**Protein content of wild-type mouse heart ventricle (rows 1–433 of 867)**

Ventricular tissue from wild-type control mice was digested and profiled by label-free mass spectrometry. These controls come from a study of Caren, a cytoplasmic long noncoding RNA enriched in cardiomyocytes that is reported to dampen translation of the nucleotide-binding protein Hint1 and to protect the heart against pressure-overload failure.

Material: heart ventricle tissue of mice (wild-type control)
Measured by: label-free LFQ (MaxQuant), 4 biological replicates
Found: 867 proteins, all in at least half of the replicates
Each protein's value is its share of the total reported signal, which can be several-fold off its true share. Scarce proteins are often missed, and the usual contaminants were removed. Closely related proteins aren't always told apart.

| symbol | share (%) | seen in |
| --- | --- | --- |
| Ttn | 7.6 | 4/4 |
| Myh6 | 5.4 | 4/4 |
| Atp5f1b | 4.9 | 4/4 |
| Atp5f1a | 3.1 | 4/4 |
| Atp2a2 | 2.2 | 4/4 |
| Ckmt2 | 2.1 | 4/4 |
| Hadha | 1.8 | 4/4 |
| Hadh | 1.7 | 4/4 |
| Slc25a4 | 1.7 | 4/4 |
| Mdh2 | 1.6 | 4/4 |
| Hspd1 | 1.4 | 4/4 |
| Ak1 | 1.4 | 4/4 |
| Mb | 1.4 | 4/4 |
| Acaa2 | 1.3 | 4/4 |
| Mybpc3 | 1.1 | 4/4 |
| Myl3 | 1.1 | 4/4 |
| Atp5po | 0.9 | 4/4 |
| Mdh1 | 0.89 | 4/4 |
| Eno3 | 0.86 | 4/4 |
| Tpm1 | 0.81 | 4/4 |
| Actc1/Actg2/Acta2 | 0.79 | 4/4 |
| Atp5pd | 0.74 | 4/4 |
| Eef1a2 | 0.72 | 4/4 |
| Actn2 | 0.67 | 4/4 |
| Myom2 | 0.66 | 4/4 |
| Gapdh | 0.66 | 4/4 |
| Acat1 | 0.65 | 4/4 |
| Vdac1 | 0.64 | 4/4 |
| Cox5a | 0.63 | 4/4 |
| Ogdh | 0.56 | 4/4 |
| Oxct1 | 0.56 | 4/4 |
| Des | 0.56 | 4/4 |
| Pkm | 0.55 | 4/4 |
| Acadvl | 0.55 | 4/4 |
| Ndufv1 | 0.54 | 4/4 |
| Pgk1 | 0.53 | 4/4 |
| Atp5f1c | 0.53 | 4/4 |
| Acadm | 0.51 | 4/4 |
| Pygm | 0.51 | 4/4 |
| Idh3g | 0.5 | 4/4 |
| Hadhb | 0.49 | 4/4 |
| Cycs | 0.48 | 4/4 |
| Myom1 | 0.48 | 4/4 |
| Etfb | 0.47 | 4/4 |
| Nnt | 0.47 | 4/4 |
| Got2 | 0.46 | 4/4 |
| Fh | 0.45 | 4/4 |
| Cs | 0.45 | 4/4 |
| Mtco2 | 0.44 | 4/4 |
| Idh2 | 0.44 | 4/4 |
| Hba | 0.44 | 4/4 |
| Cryab | 0.44 | 4/4 |
| Aco2 | 0.43 | 4/4 |
| Idh3b | 0.43 | 4/4 |
| Ldhb | 0.43 | 4/4 |
| Myh4 | 0.42 | 4/4 |
| Ndufb4 | 0.42 | 4/4 |
| Acsl1 | 0.41 | 4/4 |
| Dld | 0.4 | 4/4 |
| Cox6b1 | 0.4 | 4/4 |
| Srl | 0.39 | 4/4 |
| Pdha1 | 0.38 | 4/4 |
| Sdha | 0.37 | 4/4 |
| Ndufs2 | 0.36 | 4/4 |
| Fabp4 | 0.36 | 4/4 |
| Ndufs1 | 0.34 | 4/4 |
| Casq2 | 0.34 | 4/4 |
| Tufm | 0.33 | 4/4 |
| Hspa9 | 0.32 | 4/4 |
| Atp1a1 | 0.31 | 4/4 |
| Tpi1 | 0.31 | 4/4 |
| Tnnc1 | 0.3 | 4/4 |
| Eno1 | 0.3 | 4/4 |
| Pgam2 | 0.3 | 4/4 |
| Immt | 0.29 | 4/4 |
| Pebp1 | 0.29 | 4/4 |
| Etfa | 0.28 | 4/4 |
| Idh3a | 0.27 | 4/4 |
| Uqcrb | 0.26 | 4/4 |
| Ryr2 | 0.26 | 4/4 |
| Aldoa | 0.26 | 4/4 |
| Gpi | 0.26 | 4/4 |
| Cyc1 | 0.25 | 4/4 |
| Fabp3 | 0.24 | 4/4 |
| Aldh2 | 0.24 | 4/4 |
| Acadl | 0.24 | 4/4 |
| Sucla2 | 0.24 | 4/4 |
| Acot13 | 0.24 | 4/4 |
| Ckm | 0.24 | 4/4 |
| Aldh4a1 | 0.24 | 4/4 |
| Actb | 0.24 | 4/4 |
| Hspa8 | 0.24 | 4/4 |
| Cpt1b | 0.23 | 4/4 |
| Ech1 | 0.23 | 4/4 |
| Sptan1 | 0.22 | 4/4 |
| Ndufa8 | 0.22 | 4/4 |
| Uqcrfs1 | 0.22 | 4/4 |
| Dsp | 0.21 | 4/4 |
| Ahnak | 0.21 | 4/4 |
| Dlat | 0.21 | 4/4 |
| Hspg2 | 0.2 | 4/4 |
| Pfkm | 0.2 | 4/4 |
| Slc25a3 | 0.2 | 4/4 |
| Gatd3 | 0.2 | 4/4 |
| Col6a3 | 0.2 | 4/4 |
| Acads | 0.2 | 4/4 |
| Pdhb | 0.19 | 4/4 |
| Flnc | 0.19 | 4/4 |
| Sptbn1 | 0.19 | 4/4 |
| Atp5pb | 0.19 | 4/4 |
| Tubb4b | 0.18 | 4/4 |
| Ephx2 | 0.18 | 4/4 |
| Vdac3 | 0.18 | 4/4 |
| Ndufs3 | 0.18 | 4/4 |
| Vdac2 | 0.17 | 4/4 |
| Tuba4a | 0.17 | 4/4 |
| Ogdhl | 0.16 | 4/4 |
| Uqcrc2 | 0.16 | 4/4 |
| Got1 | 0.16 | 4/4 |
| Decr1 | 0.16 | 4/4 |
| Trim72 | 0.16 | 4/4 |
| H4c1 | 0.16 | 4/4 |
| Atp5mf | 0.15 | 4/4 |
| Serpina3k | 0.15 | 4/4 |
| Hspb1 | 0.15 | 4/4 |
| Lama2 | 0.15 | 4/4 |
| Aldh6a1 | 0.15 | 4/4 |
| Prdx2 | 0.15 | 4/4 |
| Prdx5 | 0.15 | 4/4 |
| Ndufb6 | 0.14 | 4/4 |
| Ywhae | 0.14 | 4/4 |
| Csrp3 | 0.14 | 4/4 |
| Hsd17b10 | 0.14 | 4/4 |
| Slc25a13 | 0.14 | 4/4 |
| Slc25a12 | 0.13 | 4/4 |
| Eef2 | 0.13 | 4/4 |
| Obscn | 0.13 | 4/4 |
| Ndufv2 | 0.13 | 4/4 |
| Pygb | 0.12 | 4/4 |
| Acss1 | 0.12 | 4/4 |
| Samm50 | 0.12 | 4/4 |
| Anxa6 | 0.12 | 4/4 |
| Vcp | 0.12 | 4/4 |
| Aifm1 | 0.12 | 4/4 |
| Lamb1 | 0.11 | 4/4 |
| Letm1 | 0.11 | 4/4 |
| Acot2 | 0.11 | 4/4 |
| Ndufa13 | 0.11 | 4/4 |
| Myl2 | 0.11 | 4/4 |
| Hsdl2 | 0.11 | 4/4 |
| Ndufb7 | 0.11 | 4/4 |
| Fth1 | 0.11 | 4/4 |
| Ldb3 | 0.11 | 4/4 |
| Selenbp1/Selenbp2 | 0.11 | 4/4 |
| Ldha | 0.11 | 4/4 |
| Eci1 | 0.1 | 4/4 |
| Vim | 0.1 | 4/4 |
| Ndufb10 | 0.099 | 4/4 |
| C1qbp | 0.096 | 4/4 |
| Lrpprc | 0.096 | 4/4 |
| Actg1 | 0.092 | 4/4 |
| Ivd | 0.091 | 4/4 |
| Slc25a5 | 0.09 | 4/4 |
| Ndufa12 | 0.09 | 4/4 |
| Pgm1 | 0.09 | 4/4 |
| S100a1 | 0.089 | 4/4 |
| Lamc1 | 0.089 | 4/4 |
| Uqcrc1 | 0.087 | 4/4 |
| Ehd2 | 0.086 | 4/4 |
| Ndrg2 | 0.084 | 4/4 |
| Uba1 | 0.082 | 4/4 |
| Hk2 | 0.08 | 4/4 |
| Bcl2l13 | 0.078 | 4/4 |
| Sod2 | 0.077 | 4/4 |
| Pzp | 0.077 | 4/4 |
| Dnm1l | 0.076 | 4/4 |
| Ahsg | 0.075 | 4/4 |
| Hsp90ab1 | 0.075 | 4/4 |
| Ndufab1 | 0.074 | 4/4 |
| Tf | 0.073 | 4/4 |
| Gstk1 | 0.073 | 4/4 |
| Sorbs2 | 0.072 | 4/4 |
| Hpx | 0.072 | 4/4 |
| Serpina1c/Serpina1a | 0.072 | 4/4 |
| Cd36 | 0.072 | 4/4 |
| Nebl | 0.071 | 4/4 |
| Tuba1b | 0.07 | 4/4 |
| Acox1 | 0.069 | 4/4 |
| Tmod1 | 0.068 | 4/4 |
| Gstp1/Gstp2 | 0.067 | 4/4 |
| Ubc | 0.067 | 4/4 |
| Plec | 0.066 | 4/4 |
| Ddt | 0.066 | 4/4 |
| Suclg2 | 0.066 | 4/4 |
| Mccc1 | 0.065 | 4/4 |
| Ndufa10 | 0.065 | 4/4 |
| Col6a1 | 0.064 | 4/4 |
| Dlst | 0.064 | 4/4 |
| Atp5mg | 0.063 | 4/4 |
| Ctnna1 | 0.063 | 4/4 |
| Fhl2 | 0.062 | 4/4 |
| Sdhb | 0.062 | 4/4 |
| Pcca | 0.062 | 4/4 |
| Dnaja2 | 0.061 | 4/4 |
| Anxa5 | 0.061 | 4/4 |
| Crip2 | 0.06 | 4/4 |
| Phb1 | 0.059 | 4/4 |
| Hspa5 | 0.059 | 4/4 |
| Ndufa9 | 0.058 | 4/4 |
| Nid1 | 0.058 | 4/4 |
| Vwa8 | 0.058 | 4/4 |
| Fgb | 0.058 | 4/4 |
| Suclg1 | 0.058 | 4/4 |
| Dmd | 0.057 | 4/4 |
| Ndufb5 | 0.056 | 4/4 |
| Wdr1 | 0.055 | 4/4 |
| Ppia | 0.055 | 4/4 |
| Pfn1 | 0.055 | 4/4 |
| Dbt | 0.055 | 4/4 |
| Prdx6 | 0.054 | 4/4 |
| Cdh2 | 0.054 | 4/4 |
| Gc | 0.054 | 4/4 |
| Prdx3 | 0.054 | 4/4 |
| Kyat3 | 0.053 | 4/4 |
| Bckdha | 0.052 | 4/4 |
| Ak2 | 0.052 | 4/4 |
| Calm1 | 0.051 | 4/4 |
| Vcl | 0.051 | 4/4 |
| Mdn1 | 0.051 | 4/4 |
| Mlycd | 0.051 | 4/4 |
| Apoo | 0.051 | 4/4 |
| Fga | 0.05 | 4/4 |
| Scp2 | 0.05 | 4/4 |
| Cpt2 | 0.05 | 4/4 |
| Tgm2 | 0.05 | 4/4 |
| Naca | 0.05 | 4/4 |
| Ehd1 | 0.049 | 4/4 |
| Tnnt2 | 0.049 | 4/4 |
| Micos13 | 0.049 | 4/4 |
| Pdk2 | 0.049 | 4/4 |
| Mmut | 0.049 | 4/4 |
| Gstm1 | 0.049 | 4/4 |
| Lonp1 | 0.048 | 4/4 |
| Etfdh | 0.048 | 4/4 |
| Bckdhb | 0.048 | 4/4 |
| Spr | 0.047 | 4/4 |
| Map4 | 0.047 | 4/4 |
| Ywhag | 0.046 | 4/4 |
| Fahd1 | 0.046 | 4/4 |
| Calr | 0.046 | 4/4 |
| Ndufs5 | 0.046 | 4/4 |
| Echs1 | 0.045 | 4/4 |
| Sod1 | 0.045 | 4/4 |
| Iars2 | 0.044 | 4/4 |
| Fbn1 | 0.044 | 4/4 |
| Ppp2r1a | 0.044 | 4/4 |
| Psap | 0.044 | 4/4 |
| Mgst3 | 0.044 | 4/4 |
| Jup | 0.044 | 4/4 |
| Park7 | 0.043 | 4/4 |
| Ndufs4 | 0.043 | 4/4 |
| Perm1 | 0.043 | 4/4 |
| Coq7 | 0.042 | 4/4 |
| Ugp2 | 0.042 | 4/4 |
| Ctsd | 0.041 | 4/4 |
| Pdlim5 | 0.041 | 4/4 |
| Naxe | 0.041 | 4/4 |
| Serpinh1 | 0.041 | 4/4 |
| Glud1 | 0.041 | 4/4 |
| Slc25a11 | 0.041 | 4/4 |
| Acad9 | 0.041 | 4/4 |
| Ckb | 0.04 | 4/4 |
| Serpina1e | 0.04 | 4/4 |
| Acadsb | 0.04 | 4/4 |
| Ywhaz | 0.04 | 4/4 |
| Ptges2 | 0.04 | 4/4 |
| Uqcrh | 0.04 | 4/4 |
| Fermt2 | 0.04 | 4/4 |
| Flna | 0.039 | 4/4 |
| Arhgdia | 0.039 | 4/4 |
| Oat | 0.038 | 4/4 |
| Agl | 0.038 | 4/4 |
| Coq8a | 0.038 | 4/4 |
| Nampt | 0.038 | 4/4 |
| Cltc | 0.037 | 4/4 |
| Dync1h1 | 0.037 | 4/4 |
| Eef1a1 | 0.037 | 4/4 |
| Txn2 | 0.036 | 4/4 |
| Akr1b1 | 0.035 | 4/4 |
| Myh11 | 0.035 | 4/4 |
| Anxa2 | 0.035 | 4/4 |
| Rtn4ip1 | 0.035 | 4/4 |
| Rpl9 | 0.035 | 4/4 |
| Pura | 0.035 | 4/4 |
| Pgam1 | 0.035 | 4/4 |
| Phb2 | 0.035 | 4/4 |
| Ndufb9 | 0.035 | 4/4 |
| Cacna2d1 | 0.035 | 3/4 |
| Gstm2/Gstm4/Gstm7 | 0.034 | 4/4 |
| Cavin1 | 0.034 | 4/4 |
| Ppp2ca/Ppp2cb | 0.034 | 4/4 |
| Acad10 | 0.034 | 4/4 |
| Glrx5 | 0.034 | 4/4 |
| Cfl1 | 0.034 | 4/4 |
| Sccpdh | 0.033 | 4/4 |
| Myoz2 | 0.033 | 4/4 |
| Myh9 | 0.033 | 4/4 |
| Gcsh | 0.033 | 4/4 |
| Eci2 | 0.033 | 4/4 |
| Acaa1a/Acaa1b | 0.033 | 4/4 |
| Adprhl1 | 0.033 | 4/4 |
| Hist1h2bp/H2bc12/H2bc4/… | 0.032 | 4/4 |
| Cct7 | 0.032 | 4/4 |
| Aldh5a1 | 0.032 | 4/4 |
| Gcdh | 0.032 | 4/4 |
| Fahd2a | 0.032 | 4/4 |
| Tpt1 | 0.032 | 4/4 |
| Camk2d | 0.032 | 4/4 |
| Rpsa | 0.031 | 4/4 |
| Tln1 | 0.031 | 4/4 |
| Mug1 | 0.031 | 4/4 |
| Mecr | 0.03 | 4/4 |
| Clic4 | 0.03 | 4/4 |
| Lmna | 0.03 | 4/4 |
| Trap1 | 0.03 | 4/4 |
| Ndufb11 | 0.029 | 4/4 |
| Tln2 | 0.029 | 4/4 |
| Gnai2 | 0.029 | 4/4 |
| Pkp2 | 0.029 | 4/4 |
| Ptgr2 | 0.029 | 4/4 |
| Dhrs4 | 0.029 | 4/4 |
| Pdhx | 0.029 | 4/4 |
| Esd | 0.028 | 4/4 |
| Akr1b10 | 0.028 | 4/4 |
| Cat | 0.028 | 4/4 |
| Uqcrq | 0.028 | 4/4 |
| Pccb | 0.028 | 4/4 |
| Bag3 | 0.028 | 4/4 |
| Rhoa | 0.027 | 4/4 |
| Slc25a20 | 0.027 | 4/4 |
| Tomm40 | 0.027 | 4/4 |
| Hspa4 | 0.027 | 4/4 |
| Isoc2a | 0.027 | 4/4 |
| Mtnd4 | 0.027 | 4/4 |
| Cct6a | 0.027 | 4/4 |
| Nme2 | 0.027 | 4/4 |
| Hk1 | 0.026 | 4/4 |
| Tomm22 | 0.026 | 4/4 |
| Fgg | 0.026 | 4/4 |
| Tsfm | 0.026 | 4/4 |
| Msn | 0.026 | 4/4 |
| Ndufa5 | 0.026 | 4/4 |
| Hsp90b1 | 0.026 | 4/4 |
| Rab1a | 0.026 | 4/4 |
| Rsu1 | 0.026 | 4/4 |
| Me3 | 0.025 | 4/4 |
| Lamb2 | 0.025 | 4/4 |
| Cbr1 | 0.025 | 4/4 |
| Ndufc2 | 0.025 | 4/4 |
| Apobec2 | 0.024 | 4/4 |
| Tmem143 | 0.024 | 4/4 |
| Hnrnpu | 0.024 | 4/4 |
| Adhfe1 | 0.024 | 4/4 |
| Mpc2 | 0.024 | 4/4 |
| Tubb2a/Tubb2b | 0.024 | 4/4 |
| Afg3l2 | 0.024 | 4/4 |
| Ociad1 | 0.024 | 4/4 |
| Fkbp1a | 0.023 | 4/4 |
| Akr7a2 | 0.023 | 4/4 |
| Plin3 | 0.023 | 4/4 |
| Fdx1 | 0.023 | 4/4 |
| Hibch | 0.023 | 4/4 |
| Mccc2 | 0.023 | 4/4 |
| Rplp1 | 0.023 | 4/4 |
| Dnpep | 0.023 | 4/4 |
| Macrod1 | 0.022 | 4/4 |
| Dnaja3 | 0.022 | 4/4 |
| Fam162a | 0.022 | 4/4 |
| Pgm5 | 0.022 | 4/4 |
| Dpysl2 | 0.021 | 4/4 |
| Atox1 | 0.021 | 3/4 |
| Cct4 | 0.021 | 4/4 |
| Hmgcl | 0.021 | 4/4 |
| Col4a2 | 0.021 | 4/4 |
| Mtch2 | 0.021 | 4/4 |
| Mcee | 0.021 | 4/4 |
| Pdia3 | 0.021 | 4/4 |
| Fblim1 | 0.021 | 4/4 |
| Sdr39u1 | 0.021 | 4/4 |
| Atp5f1d | 0.021 | 4/4 |
| Art3 | 0.02 | 4/4 |
| mt-Nd2 | 0.02 | 4/4 |
| Nutf2 | 0.02 | 4/4 |
| Capza2 | 0.02 | 4/4 |
| Ndufs7 | 0.02 | 4/4 |
| Col6a2 | 0.02 | 4/4 |
| Ppp1cb/Ppp1cc/Ppp1ca | 0.02 | 4/4 |
| Hsd17b4 | 0.02 | 4/4 |
| Tpm3 | 0.02 | 4/4 |
| Rack1 | 0.019 | 4/4 |
| Canx | 0.019 | 4/4 |
| Sorbs1 | 0.019 | 4/4 |
| Eif4a2 | 0.019 | 4/4 |
| Psmb4 | 0.019 | 4/4 |
| Hnrnpk | 0.019 | 4/4 |
| Ctsb | 0.019 | 4/4 |
| Pcmt1 | 0.019 | 4/4 |
| Afg1l | 0.019 | 4/4 |
| Ca2 | 0.019 | 4/4 |
| Tnni3 | 0.019 | 4/4 |
| Gyg1 | 0.018 | 4/4 |
| Stom | 0.018 | 4/4 |
| Pdlim1 | 0.018 | 4/4 |
| Sh3bgr | 0.018 | 4/4 |
| Crat | 0.018 | 4/4 |
| Coq5 | 0.018 | 4/4 |
| Rnh1 | 0.018 | 4/4 |
| Asrgl1 | 0.018 | 4/4 |
| Bcat2 | 0.018 | 4/4 |
| Timm13 | 0.017 | 4/4 |
| Mrpl1 | 0.017 | 4/4 |
| Bsg | 0.017 | 4/4 |
| Mpi | 0.017 | 4/4 |
| Gstz1 | 0.017 | 4/4 |
| Ndufs6 | 0.017 | 4/4 |
| Maob | 0.017 | 4/4 |
| Eif5a | 0.017 | 4/4 |
| Rplp0 | 0.017 | 4/4 |
| Ehd4 | 0.017 | 4/4 |
| Ctnna3 | 0.017 | 4/4 |
| Arf5/Arf4/Arf2/… | 0.017 | 4/4 |
| Eef1b | 0.017 | 4/4 |
| Hspe1 | 0.017 | 4/4 |

Sarcomeric proteins (titin, alpha-myosin heavy chain, cardiac myosin-binding protein C) sit at the top alongside ATP synthase subunits, mitochondrial creatine kinase and fatty-acid beta-oxidation enzymes such as Hadha and Hadh. This matches the heart's dependence on mitochondrial oxidation of fatty acids for energy.